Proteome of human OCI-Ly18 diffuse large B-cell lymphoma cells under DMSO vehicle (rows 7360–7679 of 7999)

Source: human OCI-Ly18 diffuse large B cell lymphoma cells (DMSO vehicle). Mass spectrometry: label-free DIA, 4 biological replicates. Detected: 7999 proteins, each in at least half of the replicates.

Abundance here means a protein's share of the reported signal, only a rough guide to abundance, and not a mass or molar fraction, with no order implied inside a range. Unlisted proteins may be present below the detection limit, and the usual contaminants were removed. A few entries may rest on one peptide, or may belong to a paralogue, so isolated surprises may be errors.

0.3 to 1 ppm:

| gene | protein |
| --- | --- |
| ABHD13 | Protein ABHD13 |
| ABHD14A | Protein ABHD14A |
| ABHD15 | Protein ABHD15 |
| ABHD18 | Protein ABHD18 |
| ABI3 | ABI gene family member 3 |
| ACOT2 | Acyl-coenzyme A thioesterase 2, mitochondrial |
| ACP2 | Lysosomal acid phosphatase |
| ACTR3B | Actin-related protein 3B |
| ACVR1 | Activin receptor type-1 |
| AEN | Apoptosis-enhancing nuclease |
| AFG1L | AFG1-like ATPase |
| AKTIP | AKT-interacting protein |
| ALG3 | Dol-P-Man:Man(5)GlcNAc(2)-PP-Dol alpha-1,3-mannosyltransferase |
| ALKAL2 | ALK and LTK ligand 2 |
| ALS2 | Alsin |
| AMACR | Alpha-methylacyl-CoA racemase |
| ARF1 | ADP-ribosylation factor 1 |
| ARHGAP12 | Rho GTPase-activating protein 12 |
| ARL10 | ADP-ribosylation factor-like protein 10 |
| ARRDC3 | Arrestin domain-containing protein 3 |
| ASB7 | Ankyrin repeat and SOCS box protein 7 |
| ASNSD1 | Asparagine synthetase domain-containing protein 1 |
| ASS1 | Argininosuccinate synthase |
| ASXL1 | Polycomb group protein ASXL1 |
| ATF2 | Cyclic AMP-dependent transcription factor ATF-2 |
| ATP6V1G2 | V-type proton ATPase subunit G 2 |
| B4GALT6 | Beta-1,4-galactosyltransferase 6 |
| BCAP29 | B-cell receptor-associated protein 29 |
| BCDIN3D | RNA 5'-monophosphate methyltransferase |
| BICRAL | BRD4-interacting chromatin-remodeling complex-associated protein-like |
| BRWD1 | Bromodomain and WD repeat-containing protein 1 |
| BTG2 | Protein BTG2 |
| C19orf12 | Protein C19orf12 |
| C1GALT1 | Glycoprotein-N-acetylgalactosamine 3-beta-galactosyltransferase 1 |
| C1orf50 | Uncharacterized protein C1orf50 |
| C6orf120 | UPF0669 protein C6orf120 |
| CAMSAP2 | Calmodulin-regulated spectrin-associated protein 2 |
| CAPN15 | Calpain-15 |
| CCDC102A | Coiled-coil domain-containing protein 102A |
| CCDC61 | Centrosomal protein CCDC61 |
| CCDC90B | Coiled-coil domain-containing protein 90B, mitochondrial |
| CCNQ | Cyclin-Q |
| CDK11A | Cyclin-dependent kinase 11A |
| CDK14 | Cyclin-dependent kinase 14 |
| CDPF1 | Cysteine-rich DPF motif domain-containing protein 1 |
| CELSR2 | Cadherin EGF LAG seven-pass G-type receptor 2 |
| CEP72 | Centrosomal protein of 72 kDa |
| CHN1 | N-chimaerin |
| CLUAP1 | Clusterin-associated protein 1 |
| CMC2 | COX assembly mitochondrial protein 2 homolog |
| CMTR2 | Cap-specific mRNA (nucleoside-2'-O-)-methyltransferase 2 |
| COL6A1 | Collagen alpha-1(VI) chain |
| COX16 | Cytochrome c oxidase assembly protein COX16 homolog, mitochondrial |
| CRAMP1 | Protein cramped-like |
| CTSO | Cathepsin O |
| CYBRD1 | Plasma membrane ascorbate-dependent reductase CYBRD1 |
| DCLRE1B | 5' exonuclease Apollo |
| DEPTOR | DEP domain-containing mTOR-interacting protein |
| DIP2A | Disco-interacting protein 2 homolog A |
| DMAC1 | Distal membrane-arm assembly complex protein 1 |
| DMD | Dystrophin |
| DMWD | Dystrophia myotonica WD repeat-containing protein |
| DOK1 | Docking protein 1 |
| DOP1B | Protein DOP1B |
| DUSP22 | Dual specificity protein phosphatase 22 |
| EIF4EBP1 | Eukaryotic translation initiation factor 4E-binding protein 1 |
| ELOVL5 | Very long chain fatty acid elongase 5 |
| EMC9 | ER membrane protein complex subunit 9 |
| EOGT | EGF domain-specific O-linked N-acetylglucosamine transferase |
| EPN2 | Epsin-2 |
| ERO1B | ERO1-like protein beta |
| ETAA1 | Ewing's tumor-associated antigen 1 |
| EVI5 | Ecotropic viral integration site 5 protein homolog |
| F10 | Coagulation factor X |
| FAAH | Fatty-acid amide hydrolase 1 |
| FAM161A | Protein FAM161A |
| FAM3A | Protein FAM3A |
| FAR2 | Fatty acyl-CoA reductase 2 |
| FBXL19 | F-box/LRR-repeat protein 19 |
| FBXL6 | F-box/LRR-repeat protein 6 |
| FBXO4 | F-box only protein 4 |
| FBXO46 | F-box only protein 46 |
| FHIP1B | FHF complex subunit HOOK-interacting protein 1B |
| FHOD3 | FH1/FH2 domain-containing protein 3 |
| FKRP | Ribitol 5-phosphate transferase FKRP |
| G6PC3 | Glucose-6-phosphatase 3 |
| GALNS | N-acetylgalactosamine-6-sulfatase |
| GFER | FAD-linked sulfhydryl oxidase ALR |
| GGCX | Vitamin K-dependent gamma-carboxylase |
| GGNBP2 | Gametogenetin-binding protein 2 |
| GINM1 | Glycoprotein integral membrane protein 1 |
| GLCE | D-glucuronyl C5-epimerase |
| GLI4 | Zinc finger protein GLI4 |
| GPBP1L1 | Vasculin-like protein 1 |
| GPN3 | GPN-loop GTPase 3 |
| GPR18 | N-arachidonyl glycine receptor |
| GPS2 | G protein pathway suppressor 2 |
| H4C7 | Histone H4-like protein type G |
| HOMEZ | Homeobox and leucine zipper protein Homez |
| HSPA12A | Heat shock 70 kDa protein 12A |
| HSPA2 | Heat shock-related 70 kDa protein 2 |
| ICAM3 | Intercellular adhesion molecule 3 |
| IKBKE | Inhibitor of nuclear factor kappa-B kinase subunit epsilon |
| IL18 | Interleukin-18 |
| IMMP1L | Mitochondrial inner membrane protease subunit 1 |
| INPP1 | Inositol polyphosphate 1-phosphatase |
| INTS6L | Integrator complex subunit 6-like |
| INVS | Inversin |
| IRF7 | Interferon regulatory factor 7 |
| JOSD1 | Josephin-1 |
| JUNB | Transcription factor JunB |
| KCTD1/KCTD21 | BTB/POZ domain-containing protein KCTD1 |
| KDM4C | Lysine-specific demethylase 4C |
| KDM6A/UTY | Lysine-specific demethylase 6A |
| KIAA0040 | Uncharacterized protein KIAA0040 |
| KIAA1586 | E3 SUMO-protein ligase KIAA1586 |
| KIRREL1 | Kin of IRRE-like protein 1 |
| KLHDC3 | Kelch domain-containing protein 3 |
| KLHL12 | Kelch-like protein 12 |
| KLHL18 | Kelch-like protein 18 |
| KPTN | KICSTOR complex protein kaptin |
| KRT18 | Keratin, type I cytoskeletal 18 |
| KRT20/KRT12 | Keratin, type I cytoskeletal 20 |
| LBH | Protein LBH |
| LDLRAD3 | Low-density lipoprotein receptor class A domain-containing protein 3 |
| LGMN | Legumain |
| LHPP | Phospholysine phosphohistidine inorganic pyrophosphate phosphatase |
| LRRC28 | Leucine-rich repeat-containing protein 28 |
| LRRC46 | Leucine-rich repeat-containing protein 46 |
| LSM10 | U7 snRNA-associated Sm-like protein LSm10 |
| MAPDA | N6-Methyl-AMP deaminase |
| MBLAC1 | Metallo-beta-lactamase domain-containing protein 1 |
| MBNL3 | Muscleblind-like protein 3 |
| MBTPS1 | Membrane-bound transcription factor site-1 protease |
| MDFIC | MyoD family inhibitor domain-containing protein |
| ME1 | NADP-dependent malic enzyme |
| MED13L | Mediator of RNA polymerase II transcription subunit 13-like |
| MED7 | Mediator of RNA polymerase II transcription subunit 7 |
| MFSD6 | Major facilitator superfamily domain-containing protein 6 |
| MOSPD1 | Motile sperm domain-containing protein 1 |
| MREG | Melanoregulin |
| MSANTD4 | Myb/SANT-like DNA-binding domain-containing protein 4 |
| MSANTD7 | Myb/SANT-like DNA-binding domain-containing protein 7 |
| MT-CYB | Cytochrome b |
| MTSS1 | Protein MTSS 1 |
| MTURN | Maturin |
| MYO3B | Myosin-IIIb |
| NAA80 | N-alpha-acetyltransferase 80 |
| NAIF1 | Nuclear apoptosis-inducing factor 1 |
| NDUFB2 | NADH dehydrogenase [ubiquinone] 1 beta subcomplex subunit 2, mitochondrial |
| NIPA1 | Magnesium transporter NIPA1 |
| NUDT7 | Peroxisomal coenzyme A diphosphatase NUDT7 |
| OAS3 | 2'-5'-oligoadenylate synthase 3 |
| OCRL | Inositol polyphosphate 5-phosphatase OCRL |
| OSBPL5 | Oxysterol-binding protein-related protein 5 |
| PACS2 | Phosphofurin acidic cluster sorting protein 2 |
| PBX3 | Pre-B-cell leukemia transcription factor 3 |
| PCDHB5/PCDHB2/PCDHGB5/… | Protocadherin beta-5 |
| PELI2 | E3 ubiquitin-protein ligase pellino homolog 2 |
| PIGA | Phosphatidylinositol N-acetylglucosaminyltransferase subunit A |
| PITPNM1 | Membrane-associated phosphatidylinositol transfer protein 1 |
| PKIG | cAMP-dependent protein kinase inhibitor gamma |
| PLAGL2 | Zinc finger protein PLAGL2 |
| PLD6 | Mitochondrial cardiolipin hydrolase |
| PLEKHA1 | Pleckstrin homology domain-containing family A member 1 |
| PLEKHM1 | Pleckstrin homology domain-containing family M member 1 |
| PLXNA1/PLXNA3/PLXNA2 | Plexin-A1 |
| POLQ | DNA polymerase theta |
| POM121 | Nuclear envelope pore membrane protein POM 121 |
| POMT1 | Protein O-mannosyl-transferase 1 |
| PON2 | Serum paraoxonase/arylesterase 2 |
| PPIP5K1 | Inositol hexakisphosphate and diphosphoinositol-pentakisphosphate kinase 1 |
| PRKCQ | Protein kinase C theta type |
| PRKX/PRKY | cAMP-dependent protein kinase catalytic subunit PRKX |
| PSTPIP2 | Proline-serine-threonine phosphatase-interacting protein 2 |
| PVALB | Parvalbumin alpha |
| PXMP4 | Peroxisomal membrane protein 4 |
| Q6ZSR9 | Uncharacterized protein FLJ45252 |
| R3HDM2 | R3H domain-containing protein 2 |
| RAB11A | Ras-related protein Rab-11A |
| RAP2A | Ras-related protein Rap-2a |
| RBFA | Putative ribosome-binding factor A, mitochondrial |
| RCBTB1 | RCC1 and BTB domain-containing protein 1 |
| REV3L | DNA polymerase zeta catalytic subunit |
| RGL2 | Ral guanine nucleotide dissociation stimulator-like 2 |
| RIMS3 | Regulating synaptic membrane exocytosis protein 3 |
| RIPOR2 | Rho family-interacting cell polarization regulator 2 |
| RNF34 | E3 ubiquitin-protein ligase RNF34 |
| RRAGD | Ras-related GTP-binding protein D |
| RRAS | Ras-related protein R-Ras |
| RSAD1 | Radical S-adenosyl methionine domain-containing protein 1, mitochondrial |
| S1PR2 | Sphingosine 1-phosphate receptor 2 |
| SAV1 | Protein salvador homolog 1 |
| SCNM1 | Sodium channel modifier 1 |
| SDCBP2 | Syntenin-2 |
| SELENON | Selenoprotein N |
| SENP8 | Sentrin-specific protease 8 |
| SETD5 | Histone-lysine N-methyltransferase SETD5 |
| SFMBT2 | Scm-like with four MBT domains protein 2 |
| SFN | 14-3-3 protein sigma |
| SFT2D3 | Vesicle transport protein SFT2C |
| SGCE | Epsilon-sarcoglycan |
| SGSH | N-sulphoglucosamine sulphohydrolase |
| SLC12A4 | Solute carrier family 12 member 4 |
| SLC16A13 | Monocarboxylate transporter 13 |
| SLC16A3 | Monocarboxylate transporter 4 |
| SLC25A16 | Solute carrier family 25 member 16 |
| SLC25A23 | Mitochondrial adenyl nucleotide antiporter SLC25A23 |
| SLC27A3 | Long-chain fatty acid transport protein 3 |
| SLC35E2B | Solute carrier family 35 member E2B |
| SLC35F5 | Solute carrier family 35 member F5 |
| SLC38A10 | Solute carrier family 38 member 10 |
| SLC41A3 | Solute carrier family 41 member 3 |
| SLC46A1 | Proton-coupled folate transporter |
| SLCO3A1 | Solute carrier organic anion transporter family member 3A1 |
| SLIT1 | Slit homolog 1 protein |
| SMIM11 | Small integral membrane protein 11 |
| SNRK | SNF-related serine/threonine-protein kinase |
| SNX14 | Sorting nexin-14 |
| SORBS1 | Sorbin and SH3 domain-containing protein 1 |
| SOX12 | Transcription factor SOX-12 |
| SPA17 | Sperm surface protein Sp17 |
| SPATA33 | Spermatogenesis-associated protein 33 |
| SPIN2A/SPIN2B | Spindlin-2A |
| SSBP3 | Single-stranded DNA-binding protein 3 |
| SSUH2 | Protein SSUH2 homolog |
| ST13P4 | Putative protein FAM10A4 |
| STK36 | Serine/threonine-protein kinase 36 |
| STN1 | CST complex subunit STN1 |
| STX2 | Syntaxin-2 |
| STYX | Serine/threonine/tyrosine-interacting protein |
| SUMF1 | Formylglycine-generating enzyme |
| SUSD3 | Sushi domain-containing protein 3 |
| SYTL2 | Synaptotagmin-like protein 2 |
| TAF1B | TATA box-binding protein-associated factor RNA polymerase I subunit B |
| TAF4B | Transcription initiation factor TFIID subunit 4B |
| TANK | TRAF family member-associated NF-kappa-B activator |
| TBC1D20 | TBC1 domain family member 20 |
| TBKBP1 | TANK-binding kinase 1-binding protein 1 |
| TCAF2 | TRPM8 channel-associated factor 2 |
| TCF19 | Transcription factor 19 |
| TDG | G/T mismatch-specific thymine DNA glycosylase |
| TEDC2 | Tubulin epsilon and delta complex protein 2 |
| TEF | Thyrotroph embryonic factor |
| TEP1 | Telomerase protein component 1 |
| TESC | Calcineurin B homologous protein 3 |
| THAP4 | Peroxynitrite isomerase THAP4 |
| THEM4 | Acyl-coenzyme A thioesterase THEM4 |
| TIAM2 | Rho guanine nucleotide exchange factor TIAM2 |
| TIGD2 | Tigger transposable element-derived protein 2 |
| TLR2 | Toll-like receptor 2 |
| TMEM127 | Transmembrane protein 127 |
| TMEM181 | Transmembrane protein 181 |
| TMTC3 | Protein O-mannosyl-transferase TMTC3 |
| TOR2A | Torsin-2A |
| TP53INP1 | Tumor protein p53-inducible nuclear protein 1 |
| TPRN | Taperin |
| TPST1 | Protein-tyrosine sulfotransferase 1 |
| TPST2 | Protein-tyrosine sulfotransferase 2 |
| TRAF3IP2 | E3 ubiquitin ligase TRAF3IP2 |
| TRAF3IP3 | TRAF3-interacting JNK-activating modulator |
| TRDMT1 | tRNA (cytosine(38)-C(5))-methyltransferase |
| TRIM34 | E3 ubiquitin-protein ligase TRIM34 |
| TTC12 | Tetratricopeptide repeat protein 12 |
| TTC14 | Tetratricopeptide repeat protein 14 |
| TULP3 | Tubby-related protein 3 |
| TXLNB | Beta-taxilin |
| UBE3B | Ubiquitin-protein ligase E3B |
| USP30 | Ubiquitin carboxyl-terminal hydrolase 30 |
| USP40 | Ubiquitin carboxyl-terminal hydrolase 40 |
| USP43 | Ubiquitin carboxyl-terminal hydrolase 43 |
| UVSSA | UV-stimulated scaffold protein A |
| WDR25 | WD repeat-containing protein 25 |
| WDR35 | WD repeat-containing protein 35 |
| WDR53 | WD repeat-containing protein 53 |
| WIPI1 | WD repeat domain phosphoinositide-interacting protein 1 |
| WWC1 | Protein KIBRA |
| XYLT2 | Xylosyltransferase 2 |
| YIPF6 | Protein YIPF6 |
| ZBED4 | Zinc finger BED domain-containing protein 4 |
| ZBTB17 | Zinc finger and BTB domain-containing protein 17 |
| ZBTB24 | Zinc finger and BTB domain-containing protein 24 |
| ZBTB39 | Zinc finger and BTB domain-containing protein 39 |
| ZBTB43 | Zinc finger and BTB domain-containing protein 43 |
| ZBTB5 | Zinc finger and BTB domain-containing protein 5 |
| ZDHHC21 | Palmitoyltransferase ZDHHC21 |
| ZDHHC6 | Palmitoyltransferase ZDHHC6 |
| ZHX1 | Zinc fingers and homeoboxes protein 1 |
| ZNF136 | Zinc finger protein 136 |
| ZNF16 | Zinc finger protein 16 |
| ZNF160 | Zinc finger protein 160 |
| ZNF189 | Zinc finger protein 189 |
| ZNF397 | Zinc finger protein 397 |
| ZNF407 | Zinc finger protein 407 |
| ZNF410 | Zinc finger protein 410 |
| ZNF512B | Zinc finger protein 512B |
| ZNF518A | Zinc finger protein 518A |
| ZNF551 | Zinc finger protein 551 |
| ZNF566 | Zinc finger protein 566 |
| ZNF606 | Zinc finger protein 606 |
| ZNF708/ZNF92 | Zinc finger protein 708 |
| ZNF808 | Zinc finger protein 808 |
| ZRANB3 | DNA annealing helicase and endonuclease ZRANB3 |
| ZSCAN29 | Zinc finger and SCAN domain-containing protein 29 |

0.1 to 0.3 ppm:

| gene | description |
| --- | --- |
| AMER1 | APC membrane recruitment protein 1 |
| C5orf34 | Uncharacterized protein C5orf34 |
| CDK18/CDK16 | Cyclin-dependent kinase 18 |
| CHSY1 | Chondroitin sulfate synthase 1 |
| FAM219A | Protein FAM219A |
| GLI3 | Transcriptional activator GLI3 |
| MAN2C1 | Alpha-mannosidase 2C1 |
| PALB2 | Partner and localizer of BRCA2 |
| PIGQ | Phosphatidylinositol N-acetylglucosaminyltransferase subunit Q |
| PIK3R2 | Phosphatidylinositol 3-kinase regulatory subunit beta |
| SCMH1 | Polycomb protein SCMH1 |
| SHB | SH2 domain-containing adapter protein B |
| SLX4IP | Protein SLX4IP |
| TTC3 | E3 ubiquitin-protein ligase TTC3 |
| WHR1 | Winged helix repair factor 1 |
| ZNF124 | Zinc finger protein 124 |